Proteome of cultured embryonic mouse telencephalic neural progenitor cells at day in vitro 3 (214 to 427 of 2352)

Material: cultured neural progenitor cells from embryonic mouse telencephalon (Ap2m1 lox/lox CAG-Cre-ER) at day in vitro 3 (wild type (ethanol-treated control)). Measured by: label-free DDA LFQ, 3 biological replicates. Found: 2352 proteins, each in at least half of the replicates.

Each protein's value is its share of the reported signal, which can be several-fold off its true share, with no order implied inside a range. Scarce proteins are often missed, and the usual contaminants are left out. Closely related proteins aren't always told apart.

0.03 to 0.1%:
* Alanine--tRNA ligase, cytoplasmic (Aars1) [Q8BGQ7]
* Alpha-actinin-1 (Actn1) [Q7TPR4]
* Actin-related protein 2 (Actr2) [P61161]
* Actin-related protein 3 (Actr3) [Q99JY9]
* Alcohol dehydrogenase class-3 (Adh5) [P28474]
* A-kinase anchor protein 12 (Akap12) [Q9WTQ5]
* Aldo-keto reductase family 1 member B1 (Akr1b1) [P45376]
* Cytosolic 10-formyltetrahydrofolate dehydrogenase (Aldh1l1) [Q8R0Y6]
* Fructose-bisphosphate aldolase C (Aldoc) [P05063]
* AP-2 complex subunit beta (Ap2b1) [Q9DBG3]
* Apoptosis inhibitor 5 (Api5) [O35841]
* Coatomer subunit delta (Arcn1) [Q5XJY5]
* Rho GDP-dissociation inhibitor 1 (Arhgdia) [Q99PT1]
* Actin-related protein 2/3 complex subunit 2 (Arpc2) [Q9CVB6]
* Bifunctional purine biosynthesis protein ATIC (Atic) [Q9CWJ9]
* ATP synthase F(1) complex subunit alpha, mitochondrial (Atp5f1a) [Q03265]
* V-type proton ATPase catalytic subunit A (Atp6v1a) [P50516]
* Brain acid soluble protein 1 (Basp1) [Q91XV3]
* Bleomycin hydrolase (Blmh) [Q8R016]
* Transcription factor BTF3 (Btf3) [Q64152]
* Multifunctional protein CAD (Cad) [B2RQC6]
* Calumenin (Calu) [O35887]
* Adenylyl cyclase-associated protein 1 (Cap1) [P40124]
* Caprin-1 (Caprin1) [Q60865]
* F-actin-capping protein subunit alpha-2 (Capza2) [P47754]
* F-actin-capping protein subunit beta (Capzb) [P47757]
* Catalase (Cat) [P24270]
* Carbonyl reductase [NADPH] 1 (Cbr1) [P48758]
* Chromobox protein homolog 3 (Cbx3) [P23198]
* Chloride intracellular channel protein 4 (Clic4) [Q9QYB1]
* CCHC-type zinc finger nucleic acid binding protein (Cnbp) [P53996]
* Collagen alpha-2(I) chain (Col1a2) [Q01149]
* Collagen alpha-1(III) chain (Col3a1) [P08121]
* Coatomer subunit beta (Copb1) [Q9JIF7]
* Coatomer subunit beta' (Copb2) [O55029]
* Coatomer subunit gamma-1 (Copg1) [Q9QZE5]
* Coronin-1C (Coro1c) [Q9WUM4]
* Ketimine reductase mu-crystallin (Crym) [O54983]
* Cystatin-B (Cstb) [Q62426]
* Cathepsin B (Ctsb) [P10605]
* Src substrate cortactin (Cttn) [Q60598]
* Aspartate--tRNA ligase, cytoplasmic (Dars1) [Q922B2]
* Dynactin subunit 2 (Dctn2) [Q99KJ8]
* DNA damage-binding protein 1 (Ddb1) [Q3U1J4]
* ATP-dependent RNA helicase DDX1 (Ddx1) [Q91VR5]
* Probable ATP-dependent RNA helicase DDX17 (Ddx17) [Q501J6]
* ATP-dependent RNA helicase DHX15 (Dhx15) [O35286]
* Dynein light chain 1, cytoplasmic (Dynll1) [P63168]
* 116 kDa U5 small nuclear ribonucleoprotein component (Eftud2) [O08810]
* Eukaryotic translation initiation factor 2 subunit 1 (Eif2s1) [Q6ZWX6]
* Eukaryotic translation initiation factor 2 subunit 3, X-linked (Eif2s3x/Eif2s3y) [Q9Z0N1]
* Eukaryotic translation initiation factor 3 subunit B (Eif3b) [Q8JZQ9]
* Eukaryotic translation initiation factor 3 subunit C (Eif3c) [Q8R1B4]
* Eukaryotic translation initiation factor 3 subunit L (Eif3l) [Q8QZY1]
* Eukaryotic initiation factor 4A-III (Eif4a3) [Q91VC3]
* Eukaryotic translation initiation factor 4B (Eif4b) [Q8BGD9]
* Eukaryotic translation initiation factor 4 gamma 1 (Eif4g1) [Q6NZJ6]
* Enhancer of rudimentary homolog (Erh) [P84089]
* S-formylglutathione hydrolase (Esd) [Q9R0P3]
* Peptidyl-prolyl cis-trans isomerase FKBP3 (Fkbp3) [Q62446]
* Fibronectin (Fn1) [P11276]
* Far upstream element-binding protein 1 (Fubp1) [Q91WJ8]
* Ras GTPase-activating protein-binding protein 1 (G3bp1) [P97855]
* Neutral alpha-glucosidase AB (Ganab) [Q8BHN3]
* Glycine--tRNA ligase (Gars1) [Q9CZD3]
* Transcriptional repressor p66-beta (Gatad2b) [Q8VHR5]
* Rab GDP dissociation inhibitor alpha (Gdi1) [P50396]
* Glutaredoxin-3 (Glrx3) [Q9CQM9]
* GMP synthase [glutamine-hydrolyzing] (Gmps) [Q3THK7]
* Glutathione S-transferase Mu 1 (Gstm1) [P10649]
* Histone H3.3 (H3-3a/H3-5) [P84244]
* Histone deacetylase 2 (Hdac2) [P70288]
* Vigilin (Hdlbp) [Q8VDJ3]
* High mobility group protein B3 (Hmgb3) [O54879]
* Non-histone chromosomal protein HMG-17 (Hmgn2) [P09602]
* Heterogeneous nuclear ribonucleoprotein D-like (Hnrnpdl) [Q9Z130]
* Heterogeneous nuclear ribonucleoprotein L-like (Hnrnpll) [Q921F4]
* 60 kDa heat shock protein, mitochondrial (Hspd1) [P63038]
* Heat shock protein 105 kDa (Hsph1) [Q61699]
* Isoleucine--tRNA ligase, cytoplasmic (Iars1) [Q8BU30]
* Isopentenyl-diphosphate Delta-isomerase 1 (Idi1) [P58044]
* Interleukin enhancer-binding factor 2 (Ilf2) [Q9CXY6]
* Interleukin enhancer-binding factor 3 (Ilf3) [Q9Z1X4]
* Inosine-5'-monophosphate dehydrogenase 2 (Impdh2) [P24547]
* Importin-7 (Ipo7) [Q9EPL8]
* Kinesin-1 heavy chain (Kif5b) [Q61768]
* Laminin subunit gamma-1 (Lamc1) [P02468]
* LIM and SH3 domain protein 1 (Lasp1) [Q61792]
* L-lactate dehydrogenase B chain (Ldhb) [P16125]
* Prelamin-A/C (Lmna) [P48678]
* Leukotriene A-4 hydrolase (Lta4h) [P24527]
* Microtubule-associated protein 4 (Map4) [P27546]
* Mitogen-activated protein kinase 1 (Mapk1) [P63085]
* Microtubule-associated protein RP/EB family member 1 (Mapre1) [Q61166]
* Myristoylated alanine-rich C-kinase substrate (Marcks) [P26645]
* DNA replication licensing factor MCM3 (Mcm3) [P25206]
* DNA replication licensing factor MCM6 (Mcm6) [P97311]
* DNA replication licensing factor MCM7 (Mcm7) [Q61881]
* Malate dehydrogenase, mitochondrial (Mdh2) [P08249]
* C-1-tetrahydrofolate synthase, cytoplasmic (Mthfd1) [Q922D8]
* Myb-binding protein 1A (Mybbp1a) [Q7TPV4]
* Myosin regulatory light chain 12B (Myl12b) [Q3THE2]
* Myosin light polypeptide 6 (Myl6) [Q60605]
* Nucleosome assembly protein 1-like 1 (Nap1l1) [P28656]
* Nucleosome assembly protein 1-like 4 (Nap1l4) [Q78ZA7]
* Neural cell adhesion molecule 1 (Ncam1) [P13595]
* E3 ubiquitin-protein ligase NEDD4 (Nedd4) [P46935]
* Puromycin-sensitive aminopeptidase (Npepps) [Q11011]
* NSFL1 cofactor p47 (Nsfl1c) [Q9CZ44]
* Ubiquitin thioesterase OTUB1 (Otub1) [Q7TQI3]
* Proliferation-associated protein 2G4 (Pa2g4) [P50580]
* Platelet-activating factor acetylhydrolase IB subunit alpha1 (Pafah1b3) [Q61205]
* Bifunctional phosphoribosylaminoimidazole carboxylase/phosphoribosylaminoimidazole succinocarboxamide synthetase (Paics) [Q9DCL9]
* Poly(rC)-binding protein 2 (Pcbp2) [Q61990]
* Proliferating cell nuclear antigen (Pcna) [P17918]
* Protein disulfide-isomerase A4 (Pdia4) [P08003]
* Protein disulfide-isomerase A6 (Pdia6) [Q922R8]
* 6-phosphogluconate dehydrogenase, decarboxylating (Pgd) [Q9DCD0]
* D-3-phosphoglycerate dehydrogenase (Phgdh) [Q61753]
* Serine/threonine-protein phosphatase PP1-alpha catalytic subunit (Ppp1ca) [P62137]
* Serine/threonine-protein phosphatase 2A catalytic subunit alpha isoform (Ppp2ca) [P63330]
* Peroxiredoxin-6 (Prdx6) [O08709]
* Prolyl endopeptidase (Prep) [Q9QUR6]
* Pre-mRNA-processing-splicing factor 8 (Prpf8) [Q99PV0]
* Proteasome subunit alpha type-2 (Psma2) [P49722]
* Proteasome subunit alpha type-3 (Psma3) [O70435]
* Proteasome subunit alpha type-4 (Psma4) [Q9R1P0]
* Proteasome subunit alpha type-5 (Psma5) [Q9Z2U1]
* Proteasome subunit alpha type-6 (Psma6) [Q9QUM9]
* Proteasome subunit alpha type-7 (Psma7) [Q9Z2U0]
* Proteasome subunit beta type-1 (Psmb1) [O09061]
* Proteasome subunit beta type-5 (Psmb5) [O55234]
* 26S proteasome regulatory subunit 7 (Psmc2) [P46471]
* 26S proteasome regulatory subunit 6B (Psmc4) [P54775]
* 26S proteasome regulatory subunit 8 (Psmc5) [P62196]
* 26S proteasome regulatory subunit 10B (Psmc6) [P62334]
* 26S proteasome non-ATPase regulatory subunit 1 (Psmd1) [Q3TXS7]
* 26S proteasome non-ATPase regulatory subunit 11 (Psmd11) [Q8BG32]
* 26S proteasome non-ATPase regulatory subunit 13 (Psmd13) [Q9WVJ2]
* 26S proteasome non-ATPase regulatory subunit 3 (Psmd3) [P14685]
* 26S proteasome non-ATPase regulatory subunit 6 (Psmd6) [Q99JI4]
* Polypyrimidine tract-binding protein 1 (Ptbp1) [P17225]
* Parathymosin (Ptms) [Q9D0J8]
* Histone-binding protein RBBP7 (Rbbp7) [Q60973]
* RNA-binding protein 14 (Rbm14) [Q8C2Q3]
* RNA-binding protein 3 (Rbm3) [O89086]
* RNA binding motif protein, X-linked-like-1 (Rbmxl1) [Q91VM5]
* Protein RCC2 (Rcc2) [Q8BK67]
* Large ribosomal subunit protein uL11 (Rpl12) [P35979]
* Large ribosomal subunit protein uL13 (Rpl13a) [P19253]
* Large ribosomal subunit protein eL18 (Rpl18) [P35980]
* Large ribosomal subunit protein eL21 (Rpl21) [O09167]
* Large ribosomal subunit protein eL24 (Rpl24) [Q8BP67]
* Large ribosomal subunit protein eL31 (Rpl31) [P62900]
* Large ribosomal subunit protein eL34 (Rpl34) [Q9D1R9]
* Large ribosomal subunit protein uL29 (Rpl35) [Q6ZWV7]
* Large ribosomal subunit protein eL33 (Rpl35a) [O55142]
* Large ribosomal subunit protein eL43 (Rpl37a) [P61514]
* Large ribosomal subunit protein uL6 (Rpl9) [P51410]
* Small ribosomal subunit protein uS17 (Rps11) [P62281]
* Small ribosomal subunit protein uS15 (Rps13) [P62301]
* Small ribosomal subunit protein uS11 (Rps14) [P62264]
* Small ribosomal subunit protein uS8 (Rps15a) [P62245]
* Small ribosomal subunit protein uS9 (Rps16) [P14131]
* Small ribosomal subunit protein eS17 (Rps17) [P63276]
* Small ribosomal subunit protein eS19 (Rps19) [Q9CZX8]
* Small ribosomal subunit protein uS10 (Rps20) [P60867]
* Small ribosomal subunit protein eS21 (Rps21) [Q9CQR2]
* Small ribosomal subunit protein uS12 (Rps23) [P62267]
* Ubiquitin-ribosomal protein eS31 fusion protein (Rps27a) [P62983]
* Small ribosomal subunit protein uS14 (Rps29) [P62274]
* Small ribosomal subunit protein uS7 (Rps5) [P97461]
* Small ribosomal subunit protein eS7 (Rps7) [P62082]
* RNA-splicing ligase RtcB homolog (Rtcb) [Q99LF4]
* RuvB-like 2 (Ruvbl2) [Q9WTM5]
* SUMO-activating enzyme subunit 1 (Sae1) [Q9R1T2]
* Protein transport protein Sec23A (Sec23a) [Q01405]
* Protein transport protein Sec31A (Sec31a) [Q3UPL0]
* Septin-11 (Septin11) [Q8C1B7]
* Septin-7 (Septin7) [O55131]
* Septin-9 (Septin9) [Q80UG5]
* Splicing factor 3B subunit 1 (Sf3b1) [Q99NB9]
* Splicing factor 3B subunit 3 (Sf3b3) [Q921M3]
* U5 small nuclear ribonucleoprotein 200 kDa helicase (Snrnp200) [Q6P4T2]
* Small nuclear ribonucleoprotein Sm D2 (Snrpd2) [P62317]
* Small nuclear ribonucleoprotein Sm D3 (Snrpd3) [P62320]
* Small nuclear ribonucleoprotein G (Snrpg) [P62309]
* Serine/arginine-rich splicing factor 1 (Srsf1) [Q6PDM2]
* Serine/arginine-rich splicing factor 3 (Srsf3) [P84104]
* Serine/arginine-rich splicing factor 7 (Srsf7) [Q8BL97]
* Lupus La protein homolog (Ssb) [P32067]
* Hsc70-interacting protein (St13) [Q99L47]
* Serine-threonine kinase receptor-associated protein (Strap) [Q9Z1Z2]
* Small ubiquitin-related modifier 2 (Sumo2) [P61957]
* Heterogeneous nuclear ribonucleoprotein Q (Syncrip) [Q7TMK9]
* TAR DNA-binding protein 43 (Tardbp) [Q921F2]
* Thyroid hormone receptor-associated protein 3 (Thrap3) [Q569Z6]
* Thymosin beta-10 (Tmsb10) [Q6ZWY8]
* Tropomyosin alpha-3 chain (Tpm3) [P21107]
* Nucleoprotein TPR (Tpr) [F6ZDS4]
* Translin (Tsn) [Q62348]
* Tubulin alpha-1B chain (Tuba1b) [P05213]
* SUMO-activating enzyme subunit 2 (Uba2) [Q9Z1F9]
* SUMO-conjugating enzyme UBC9 (Ube2i) [P63280]
* Ubiquitin-conjugating enzyme E2 L3 (Ube2l3) [P68037]
* Ubiquitin carboxyl-terminal hydrolase 5 (Usp5) [P56399]
* Valine--tRNA ligase (Vars1) [Q9Z1Q9]
* Vinculin (Vcl) [Q64727]
* Vacuolar protein sorting-associated protein 35 (Vps35) [Q9EQH3]
* WD repeat-containing protein 1 (Wdr1) [O88342]
* Exportin-1 (Xpo1) [Q6P5F9]
* Tyrosine--tRNA ligase, cytoplasmic (Yars1) [Q91WQ3]
* Y-box-binding protein 1 (Ybx1) [P62960]
* 14-3-3 protein gamma (Ywhag) [P61982]